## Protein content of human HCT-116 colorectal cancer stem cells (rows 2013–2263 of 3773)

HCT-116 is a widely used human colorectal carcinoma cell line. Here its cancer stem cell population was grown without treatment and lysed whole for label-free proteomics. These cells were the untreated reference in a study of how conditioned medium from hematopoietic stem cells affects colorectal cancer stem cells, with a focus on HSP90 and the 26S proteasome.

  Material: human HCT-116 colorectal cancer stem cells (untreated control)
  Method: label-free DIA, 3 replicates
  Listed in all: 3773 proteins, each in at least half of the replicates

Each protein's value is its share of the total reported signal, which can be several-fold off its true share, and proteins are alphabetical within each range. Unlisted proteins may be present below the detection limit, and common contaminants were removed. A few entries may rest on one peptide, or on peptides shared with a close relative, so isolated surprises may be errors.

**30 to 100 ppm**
AARSD1; ABCF2; ACSL4; ACTBL2; ADK; ADPGK; AKT1; ALDH2; ALDH4A1; AMPD2; ANGPTL4; ANKHD1; AP2A2; AP3D1; ARAF; ARFGAP1; ARHGEF7; ARL8B; ASCC2; ATOX1.
ATP1B3; ATP6V1C1; ATP6V1H; AUP1; BID; BRD2; BRD4; BRI3BP; BYSL; CAVIN3; CBFB; CCDC22; CD2BP2; CD55; CD59; CD63; CDC42BPB; CFAP69; CHTOP; CLPB.
CLPTM1; CMTM7; CNOT2; COG5; COPG2; COPS7A; COPS7B; CPSF2; CTDP1; CUL3; DARS2; DCPS; DDX20; DDX24; DDX52; DDX60; DERPC; DRG2; DYNLL1; EGFR.
EIF4EBP1; EMC2; EXOSC8; FAF1; FAM50A; FAT1; FCF1; FECH; FERMT1; FKBP8; FXR2; GATB; GCA; GCLM; GFM1; GIT1; GM2A; GNA11; GORASP2; GPD1L.
GPHN; GTF2H4; GTF3C5; GUK1; GYS1; HEXIM1; HGS; HIF1AN; HINT2; HMOX2; HNRNPUL1; HSD17B11; HSD17B12; HSDL1; HSDL2; HSPBP1; IDI1; IFIT1; IFIT3; IGBP1.
IGFBP2; IVD; IWS1; KLC3; KLHDC4; LANCL1; LARP4; LIMS1; LNPK; LPCAT2; LRRFIP2; LSM5; MEPCE; MET; METTL3; MRPL19; MRPL2; MRPL23; MRPL47; MRPL9.
MRPS14; MT-ATP6; MT-ATP8; MTOR; MTPAP; MTX1; MTX2; NAGK; NAPA; NCBP3; NCOA5; NDUFA11; NDUFAF4; NDUFB5; NECTIN2; NELFB; NFKB1; NOB1; NOC3L; NOSIP.
NR2C2AP; NRDC; NSUN5; NTMT1; NXT2/NXT1; PAF1; PAK1IP1; PAK4; PAPSS2; PDXDC1; PEF1; PKN2; PLAU; PLAUR; PLK1; PM20D2; POLR1G; POLR2L; PPIF; PPME1.
PPP2R5D; PPP6C; PPT1; PRAF2; PREP; PRIM1; PRIM2; PRKD2; PRPF38A; PSME4; PTER; PTGES; PTPN23; PTRH2; PUS7; PVR; PXN; PYCR3; RAB37; RAB5A.
RAD23A; RALYL; RAP1GDS1; RBM15; RBM22; RBM26; RDH11; RHOF; RMDN1; RNF20; ROCK2; RPAP3; RPS6KA3; RSRC2; RTKN; S100A16; SAMM50; SAP30BP; SEC24D; SEC62.
SENP3; SFXN3; SHPK; SIN3A; SLC16A1; SLC30A7; SLC67A1; SLK; SLX9; SMCHD1; SNF8; SNX6; SPATS2; SQSTM1; SRPK1; SSH3; SSR3; SSU72; STBD1; STK3.
SUN1; SUN2; SUPT6H; SUPV3L1; SURF6; SYPL1; TBC1D9B; TBCD; TBL2; TERF2IP; TFB1M; THOP1; THUMPD3; TMUB1; TRIM32; TRIOBP; TRIP12; UAP1; UBE2E2; UBXN4.
UHRF1; UROD; USP11; VRK1; WAPL; WBP11; WDR46; XPO7; YLPM1; ZNF185; ZNF326.